**PG 22:4_22:4**

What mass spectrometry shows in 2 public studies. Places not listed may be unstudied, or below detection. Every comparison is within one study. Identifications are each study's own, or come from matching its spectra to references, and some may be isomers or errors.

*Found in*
* liver (Mus musculus) [1 study]
* liver tumor (Mus musculus) [1 study]
* bone marrow-derived macrophages (Mus musculus) [1 study]